Proteins in human full-thickness skin biopsies lysed with trifluoroacetic acid (1 to 264 of 4759)

Human skin punch biopsies were dissolved in trifluoroacetic acid under several variants of the protocol, differing in lysis and digestion conditions. The resulting proteins were bead-cleaned, digested with trypsin and measured by label-free DIA. The values here pool all the protocol variants, so they describe skin tissue as extracted by acid lysis in general rather than any single variant.

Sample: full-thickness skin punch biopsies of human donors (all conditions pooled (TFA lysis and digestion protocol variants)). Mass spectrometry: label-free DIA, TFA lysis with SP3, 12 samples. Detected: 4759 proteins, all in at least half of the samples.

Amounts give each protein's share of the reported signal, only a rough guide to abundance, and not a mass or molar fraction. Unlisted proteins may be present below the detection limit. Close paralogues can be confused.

rank,gene name,protein name,share (%),found in
1,ALB,Albumin,9.3,12/12
2,COL1A1,Collagen alpha-1(I) chain,9.2,12/12
3,COL1A2,Collagen alpha-2(I) chain,5.6,12/12
4,HBA1,Hemoglobin subunit alpha,3.4,12/12
5,KRT1,"Keratin, type II cytoskeletal 1",3.3,12/12
6,KRT10,"Keratin, type I cytoskeletal 10",3.1,12/12
7,HBB,Hemoglobin subunit beta,2.8,12/12
8,H2BC12L,Histone H2B type F-S,2.4,12/12
9,COL3A1,Collagen alpha-1(III) chain,2.3,12/12
10,KRT2,"Keratin, type II cytoskeletal 2 epidermal",2.1,12/12
11,H4C1,Histone H4,1.8,12/12
12,KRT5,"Keratin, type II cytoskeletal 5",1.7,12/12
13,IGHG1,Immunoglobulin heavy constant gamma 1,1.4,12/12
14,ACTB,"Actin, cytoplasmic 1",1.3,12/12
15,DCN,Decorin,1.1,12/12
16,KRT14,"Keratin, type I cytoskeletal 14",1.1,12/12
17,IGHG2,Immunoglobulin heavy constant gamma 2,1.1,12/12
18,H3-7,Histone H3-7,1,12/12
19,KRT17,"Keratin, type I cytoskeletal 17",1,12/12
20,IGHG3,Immunoglobulin heavy constant gamma 3,0.92,12/12
21,LUM,Lumican,0.88,12/12
22,ACTBL2,Beta-actin-like protein 2,0.78,12/12
23,IGKC,Immunoglobulin kappa constant,0.73,12/12
24,VIM,Vimentin,0.68,12/12
25,ACTG2,"Actin, gamma-enteric smooth muscle",0.6,12/12
26,TF,Serotransferrin,0.49,12/12
27,OGN,Mimecan,0.48,12/12
28,H3-3A,Histone H3.3,0.45,12/12
29,IGLL5,Immunoglobulin lambda-like polypeptide 5,0.43,12/12
30,COL6A3,Collagen alpha-3(VI) chain,0.43,12/12
31,SERPINA1,Alpha-1-antitrypsin,0.42,12/12
32,COL6A1,Collagen alpha-1(VI) chain,0.42,12/12
33,YWHAE,14-3-3 protein epsilon,0.41,12/12
34,GAPDH,Glyceraldehyde-3-phosphate dehydrogenase,0.4,12/12
35,PRELP,Prolargin,0.37,12/12
36,ANXA2,Annexin A2,0.35,12/12
37,AHNAK,Neuroblast differentiation-associated protein AHNAK,0.34,12/12
38,COL6A2,Collagen alpha-2(VI) chain,0.31,12/12
39,APOA1,Apolipoprotein A-I,0.29,12/12
40,H2AX,Histone H2AX,0.27,12/12
41,EEF1A2,Elongation factor 1-alpha 2,0.27,12/12
42,LGALS7,Galectin-7,0.26,12/12
43,IGLC2/IGLC3,Immunoglobulin lambda constant 2,0.23,11/12
44,HSPB1,Heat shock protein beta-1,0.2,12/12
45,TPSB2/TPSAB1,Tryptase beta-2,0.19,12/12
46,EEF1A1,Elongation factor 1-alpha 1,0.19,12/12
47,ORM1,Alpha-1-acid glycoprotein 1,0.19,12/12
48,HP,Haptoglobin,0.19,12/12
49,LMNA,Prelamin-A/C,0.18,12/12
50,HPX,Hemopexin,0.18,12/12
51,IMMT,MICOS complex subunit MIC60,0.18,12/12
52,IGHA1,Immunoglobulin heavy constant alpha 1,0.18,12/12
53,H2BC21,Histone H2B type 2-E,0.16,12/12
54,SFN,14-3-3 protein sigma,0.16,12/12
55,ENO1,Alpha-enolase,0.16,12/12
56,TUBA4A,Tubulin alpha-4A chain,0.16,12/12
57,TUBB6,Tubulin beta-6 chain,0.16,12/12
58,KRT15,"Keratin, type I cytoskeletal 15",0.15,12/12
59,PKM,Pyruvate kinase PKM,0.15,12/12
60,FGG,Fibrinogen gamma chain,0.15,12/12
61,GSTP1,Glutathione S-transferase P,0.14,12/12
62,OLFML1,Olfactomedin-like protein 1,0.14,12/12
63,CA1,Carbonic anhydrase 1,0.14,12/12
64,POSTN,Periostin,0.14,12/12
65,DSP,Desmoplakin,0.14,12/12
66,HSPA8,Heat shock cognate 71 kDa protein,0.13,12/12
67,DSG1,Desmoglein-1,0.13,12/12
68,LDHA,L-lactate dehydrogenase A chain,0.13,12/12
69,EPPK1,Epiplakin,0.13,12/12
70,PPIA,Peptidyl-prolyl cis-trans isomerase A,0.13,12/12
71,HSPA1L,Heat shock 70 kDa protein 1-like,0.13,12/12
72,YWHAZ,14-3-3 protein zeta/delta,0.12,12/12
73,TUBA1C,Tubulin alpha-1C chain,0.12,12/12
74,RPL7,Large ribosomal subunit protein uL30,0.12,12/12
75,DDX5,Probable ATP-dependent RNA helicase DDX5,0.12,12/12
76,PFN1,Profilin-1,0.12,12/12
77,H1-0,Histone H1.0,0.12,12/12
78,ADH1B,All-trans-retinol dehydrogenase [NAD(+)] ADH1B,0.12,12/12
79,JUP,Junction plakoglobin,0.12,12/12
80,TUBB,Tubulin beta chain,0.12,12/12
81,DPT,Dermatopontin,0.11,12/12
82,UBB,Polyubiquitin-B,0.11,12/12
83,ANXA5,Annexin A5,0.11,12/12
84,AHSG,Alpha-2-HS-glycoprotein,0.11,12/12
85,HSPA1A/HSPA1B,Heat shock 70 kDa protein 1A,0.11,12/12
86,FGB,Fibrinogen beta chain,0.11,12/12
87,COL5A1,Collagen alpha-1(V) chain,0.11,12/12
88,PRDX2,Peroxiredoxin-2,0.1,12/12
89,CST3,Cystatin-C,0.1,12/12
90,A2M,Alpha-2-macroglobulin,0.1,12/12
91,PGK1,Phosphoglycerate kinase 1,0.1,12/12
92,PLEC,Plectin,0.1,12/12
93,GC,Vitamin D-binding protein,0.099,12/12
94,ORM2,Alpha-1-acid glycoprotein 2,0.098,12/12
95,GPNMB,Transmembrane glycoprotein NMB,0.097,12/12
96,C3,Complement C3,0.097,12/12
97,FLG,Filaggrin,0.096,12/12
98,HADHA,"Trifunctional enzyme subunit alpha, mitochondrial",0.093,12/12
99,TPM1,Tropomyosin alpha-1 chain,0.089,12/12
100,FGA,Fibrinogen alpha chain,0.089,12/12
101,ANXA1,Annexin A1,0.089,12/12
102,APOB,Apolipoprotein B-100,0.088,12/12
103,ILK,Scaffold protein ILK,0.087,12/12
104,HSPA7,Putative heat shock 70 kDa protein 7,0.086,12/12
105,SERPINA6,Corticosteroid-binding globulin,0.085,12/12
106,G3BP1,Ras GTPase-activating protein-binding protein 1,0.085,12/12
107,PSMC6,26S proteasome regulatory subunit 10B,0.084,12/12
108,TPI1,Triosephosphate isomerase,0.082,12/12
109,APCS,Serum amyloid P-component,0.081,12/12
110,CFH,Complement factor H,0.079,12/12
111,KRT71,"Keratin, type II cytoskeletal 71",0.079,11/12
112,PRDX1,Peroxiredoxin-1,0.078,12/12
113,MFAP4,Microfibril-associated glycoprotein 4,0.077,12/12
114,PKP1,Plakophilin-1,0.074,12/12
115,HSP90B1,Endoplasmin,0.073,12/12
116,CALM1/CALM2/CALM3,Calmodulin-1,0.071,12/12
117,HMGB1,High mobility group protein B1,0.07,12/12
118,TMOD3,Tropomodulin-3,0.069,12/12
119,TNXB,Tenascin-X,0.069,12/12
120,GSN,Gelsolin,0.067,12/12
121,LRP1,Prolow-density lipoprotein receptor-related protein 1,0.067,12/12
122,SERPINB5,Serpin B5,0.066,12/12
123,GCN1,Stalled ribosome sensor GCN1,0.066,12/12
124,ALDOA,Fructose-bisphosphate aldolase A,0.066,12/12
125,YWHAH,14-3-3 protein eta,0.065,12/12
126,EZR,Ezrin,0.065,12/12
127,H2AC20/H2AC18,Histone H2A type 2-C,0.065,12/12
128,IARS2,"Isoleucine--tRNA ligase, mitochondrial",0.064,12/12
129,IGKV3-7,Probable non-functional immunoglobulin kappa variable 3-7,0.064,12/12
130,TRAP1,"Heat shock protein 75 kDa, mitochondrial",0.063,12/12
131,TGFBI,Transforming growth factor-beta-induced protein ig-h3,0.063,12/12
132,IGHG4,Immunoglobulin heavy constant gamma 4,0.063,12/12
133,TTR,Transthyretin,0.062,12/12
134,RPL18,Large ribosomal subunit protein eL18,0.061,12/12
135,SERPINA3,Alpha-1-antichymotrypsin,0.06,12/12
136,APOH,Beta-2-glycoprotein 1,0.06,12/12
137,TUBB4B,Tubulin beta-4B chain,0.06,12/12
138,MYH9,Myosin-9,0.059,12/12
139,CAVIN1,Caveolae-associated protein 1,0.059,12/12
140,RPS28,Small ribosomal subunit protein eS28,0.059,12/12
141,IGKV3-20,Immunoglobulin kappa variable 3-20,0.058,12/12
142,TUBB3,Tubulin beta-3 chain,0.058,12/12
143,EIF5A,Eukaryotic translation initiation factor 5A-1,0.058,12/12
144,COL6A5,Collagen alpha-5(VI) chain,0.058,12/12
145,RPS11,Small ribosomal subunit protein uS17,0.058,12/12
146,SERPINC1,Antithrombin-III,0.057,12/12
147,PRDX6,Peroxiredoxin-6,0.056,12/12
148,NCL,Nucleolin,0.055,12/12
149,AHNAK2,Protein AHNAK2,0.055,12/12
150,ATP5F1B,"ATP synthase F(1) complex subunit beta, mitochondrial",0.054,12/12
151,CPPED1,Serine/threonine-protein phosphatase CPPED1,0.053,12/12
152,HSP90AA1,Heat shock protein HSP 90-alpha,0.053,12/12
153,S100A6,Protein S100-A6,0.053,12/12
154,BGN,Biglycan,0.052,12/12
155,CYB5R3,NADH-cytochrome b5 reductase 3,0.052,12/12
156,ACTN4,Alpha-actinin-4,0.052,12/12
157,IGHM,Immunoglobulin heavy constant mu,0.052,12/12
158,ATP5F1A,"ATP synthase F(1) complex subunit alpha, mitochondrial",0.051,12/12
159,H2AZ1/H2AZ2,Histone H2A.Z,0.05,12/12
160,S100A10,Protein S100-A10,0.05,12/12
161,YWHAG,14-3-3 protein gamma,0.05,12/12
162,HNRNPA2B1,Heterogeneous nuclear ribonucleoproteins A2/B1,0.049,12/12
163,POF1B,Protein POF1B,0.049,12/12
164,RAB14,Ras-related protein Rab-14,0.049,12/12
165,IGKV2-30,Immunoglobulin kappa variable 2-30,0.049,12/12
166,H1-4,Histone H1.4,0.049,12/12
167,CFL1,Cofilin-1,0.049,12/12
168,KNG1,Kininogen-1,0.049,12/12
169,SOD3,Extracellular superoxide dismutase [Cu-Zn],0.049,12/12
170,IGLC7,Immunoglobulin lambda constant 7,0.048,12/12
171,CTSG,Cathepsin G,0.048,12/12
172,RAB10,Ras-related protein Rab-10,0.047,12/12
173,PRDX5,"Peroxiredoxin-5, mitochondrial",0.046,12/12
174,CBR1,Carbonyl reductase [NADPH] 1,0.045,12/12
175,DSC3,Desmocollin-3,0.045,12/12
176,CP,Ceruloplasmin,0.045,12/12
177,CALML3,Calmodulin-like protein 3,0.044,12/12
178,COL14A1,Collagen alpha-1(XIV) chain,0.044,12/12
179,PEBP1,Phosphatidylethanolamine-binding protein 1,0.044,12/12
180,HSPA9,"Stress-70 protein, mitochondrial",0.044,12/12
181,SEPTIN9,Septin-9,0.043,12/12
182,SAFB2,Scaffold attachment factor B2,0.043,11/12
183,LGALS1,Galectin-1,0.042,12/12
184,A1BG,Alpha-1B-glycoprotein,0.042,12/12
185,CA2,Carbonic anhydrase 2,0.042,12/12
186,HNRNPUL2,Heterogeneous nuclear ribonucleoprotein U-like protein 2,0.042,12/12
187,SERPING1,Plasma protease C1 inhibitor,0.042,12/12
188,LGALS3,Galectin-3,0.042,12/12
189,TRIM29,Tripartite motif-containing protein 29,0.041,12/12
190,MDH1,"Malate dehydrogenase, cytoplasmic",0.04,12/12
191,KRT78,"Keratin, type II cytoskeletal 78",0.04,12/12
192,NME1,Nucleoside diphosphate kinase A,0.04,12/12
193,EEF2,Elongation factor 2,0.04,12/12
194,GNAS,Guanine nucleotide-binding protein G(s) subunit alpha isoforms short,0.04,12/12
195,TINAGL1,Tubulointerstitial nephritis antigen-like,0.04,12/12
196,IGKV3D-11/IGKV3-11,Immunoglobulin kappa variable 3D-11,0.039,12/12
197,RPS18,Small ribosomal subunit protein uS13,0.039,12/12
198,SLC25A5,ADP/ATP translocase 2,0.039,12/12
199,PTMA,Prothymosin alpha,0.038,12/12
200,HSPA5,Endoplasmic reticulum chaperone BiP,0.038,12/12
201,H2AC21,Histone H2A type 2-B,0.038,12/12
202,F13A1,Coagulation factor XIII A chain,0.038,12/12
203,MYL6,Myosin light polypeptide 6,0.038,12/12
204,ESYT1,Extended synaptotagmin-1,0.037,12/12
205,RPS8,Small ribosomal subunit protein eS8,0.037,12/12
206,KRT79,"Keratin, type II cytoskeletal 79",0.037,12/12
207,LCP1,Plastin-2,0.037,12/12
208,SERBP1,SERPINE1 mRNA-binding protein 1,0.037,12/12
209,NPM1,Nucleophosmin,0.036,12/12
210,CD44,CD44 antigen,0.036,12/12
211,HNRNPK,Heterogeneous nuclear ribonucleoprotein K,0.036,12/12
212,MDH2,"Malate dehydrogenase, mitochondrial",0.036,12/12
213,MTHFD1,"C-1-tetrahydrofolate synthase, cytoplasmic",0.036,12/12
214,MIF,Macrophage migration inhibitory factor,0.036,12/12
215,COL7A1,Collagen alpha-1(VII) chain,0.036,12/12
216,IGKV4-1,Immunoglobulin kappa variable 4-1,0.036,12/12
217,RPS14,Small ribosomal subunit protein uS11,0.036,12/12
218,HMGB2,High mobility group protein B2,0.036,12/12
219,TPM4,Tropomyosin alpha-4 chain,0.036,12/12
220,PGAM1,Phosphoglycerate mutase 1,0.035,12/12
221,RPL27A,Large ribosomal subunit protein uL15,0.035,12/12
222,ARHGDIA,Rho GDP-dissociation inhibitor 1,0.035,12/12
223,COL5A2,Collagen alpha-2(V) chain,0.035,12/12
224,CHID1,Chitinase domain-containing protein 1,0.035,12/12
225,TKT,Transketolase,0.035,12/12
226,NIF3L1,NIF3-like protein 1,0.035,12/12
227,CNN1,Calponin-1,0.034,12/12
228,EIF3C,Eukaryotic translation initiation factor 3 subunit C,0.034,12/12
229,KARS1,Lysine--tRNA ligase,0.034,12/12
230,PKP3,Plakophilin-3,0.034,12/12
231,HNRNPC,Heterogeneous nuclear ribonucleoproteins C1/C2,0.034,12/12
232,HSP90AB1,Heat shock protein HSP 90-beta,0.034,12/12
233,CHMP4B,Charged multivesicular body protein 4b,0.034,12/12
234,RPL4,Large ribosomal subunit protein uL4,0.033,12/12
235,CPA3,Mast cell carboxypeptidase A,0.033,12/12
236,DHX9,ATP-dependent RNA helicase A,0.033,12/12
237,BLVRB,Flavin reductase (NADPH),0.033,12/12
238,VTN,Vitronectin,0.033,12/12
239,IQGAP1,Ras GTPase-activating-like protein IQGAP1,0.033,12/12
240,ABI3BP,Target of Nesh-SH3,0.033,12/12
241,HNRNPA1,Heterogeneous nuclear ribonucleoprotein A1,0.033,12/12
242,RAN,GTP-binding nuclear protein Ran,0.032,12/12
243,S100A8,Protein S100-A8,0.032,12/12
244,HSPG2,Basement membrane-specific heparan sulfate proteoglycan core protein,0.032,12/12
245,RPS6,Small ribosomal subunit protein eS6,0.032,12/12
246,MYO18A,Unconventional myosin-XVIIIa,0.032,12/12
247,RTN4,Reticulon-4,0.031,12/12
248,KRT77,"Keratin, type II cytoskeletal 1b",0.031,12/12
249,RNH1,Ribonuclease inhibitor,0.031,12/12
250,ARF5,ADP-ribosylation factor 5,0.031,12/12
251,SOD1,Superoxide dismutase [Cu-Zn],0.031,12/12
252,RPS2,Small ribosomal subunit protein uS5,0.031,12/12
253,RPS9,Small ribosomal subunit protein uS4,0.031,12/12
254,WBP2,WW domain-binding protein 2,0.031,12/12
255,HBD,Hemoglobin subunit delta,0.031,12/12
256,TALDO1,Transaldolase,0.031,12/12
257,DPYSL2,Dihydropyrimidinase-related protein 2,0.031,12/12
258,F2,Prothrombin,0.031,12/12
259,DSC1,Desmocollin-1,0.031,12/12
260,XRCC6,X-ray repair cross-complementing protein 6,0.031,12/12
261,RPS16,Small ribosomal subunit protein uS9,0.031,12/12
262,DDX3X,ATP-dependent RNA helicase DDX3X,0.03,12/12
263,ITIH2,Inter-alpha-trypsin inhibitor heavy chain H2,0.03,12/12
264,KRT8,"Keratin, type II cytoskeletal 8",0.03,12/12

Type I and III collagens rank high despite the acid lysis, alongside epidermal keratins and the dermal proteoglycans decorin, lumican, prolargin and mimecan. Albumin, hemoglobin, immunoglobulins, haptoglobin and hemopexin reflect blood in the tissue. Tryptase points to dermal mast cells.